**Mus musculus 1810065E05Rik, RIKEN cDNA 1810065E05 gene**

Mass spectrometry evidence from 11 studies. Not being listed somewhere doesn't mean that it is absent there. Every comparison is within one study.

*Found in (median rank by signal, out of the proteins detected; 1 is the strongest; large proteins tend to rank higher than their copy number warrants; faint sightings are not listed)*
• intestinal epithelial cells	#300 of 7300 (1 study)
• feces (microbial community with Mus musculus)	#190 of 750 (1 study)
• proximal colon	#1600 of 5900 (1 study)
• intestine	#1900 of 7800 (2 studies, 1700 to 2100)
• intestinal crypts	#2000 of 4100 (1 study)
• colon	#2200 of 4900 (2 studies, 1000 to 3400)

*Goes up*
• colon of adult C57BL/6 mice; DSS-induced colitis vs healthy control: 3x (n=2)
• faeces of mice; 2'-fucosyllactose supplementation vs none, both on a high-fat diet: 1.8x (n=9)
• intestinal epithelial cells isolated from the colon of mice; wild-type Citrobacter rodentium infection vs uninfected: 1.5x (n=2)

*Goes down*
• ileum of mice; treated vs untreated: quantified only in ileum untreated (n=8)